Title: Rep15 (Rab15 effector protein) in Mus musculus

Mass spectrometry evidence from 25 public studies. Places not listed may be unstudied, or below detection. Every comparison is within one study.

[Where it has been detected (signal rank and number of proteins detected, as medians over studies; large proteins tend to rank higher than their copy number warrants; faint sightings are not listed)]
- Paneth cells (Mus musculus with Salmonella enterica) — rank 930 of 4600 (1 study)
- Paneth cells — rank 940 of 4600 (1 study)
- colon epithelium (Mus musculus with Citrobacter rodentium) — rank 1200 of 6300 (1 study)
- intestinal epithelial cells — rank 1700 of 7300 (1 study)
- colon epithelial cells — rank 1600 of 5800 (4 studies, 1400 to 2900)
- large intestine — rank 2000 of 7300 (1 study)
- gastric epithelial cells — rank 1700 of 4400 (1 study)
- distal colon — rank 2100 of 6000 (1 study)
- colon — rank 1800 of 4100 (8 studies, middle half 1600 to 2600)
- proximal colon — rank 2700 of 5900 (1 study)
- small intestine epithelium — rank 2600 of 4900 (1 study)
- stomach — rank 3500 of 7700 (3 studies, 2300 to 4000)
- small intestine — rank 3800 of 6900 (1 study)
- colon (Mus musculus with Citrobacter rodentium) — rank 3200 of 4700 (1 study)
- intestine — rank 4200 of 6200 (2 studies, 3000 to 5400)

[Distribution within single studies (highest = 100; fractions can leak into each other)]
- large intestine 100, stomach 86

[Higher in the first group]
- EpCAM+ colonic epithelial cells sorted from distal colon of C57BL/6 mice | C. rodentium-attached vs non-attached cells, wild-type infection at 6 dpi | 2.1× (n=3)
- EpCAM+ colonic epithelial cells sorted from distal colon of C57BL/6 mice | C. rodentium-attached vs non-attached cells, CRM12 infection at 6 dpi | 2.1× (n=3)

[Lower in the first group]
- intestinal epithelial cells isolated from the colon of mice | wild-type Citrobacter rodentium infection vs uninfected | 1.3× (n=2)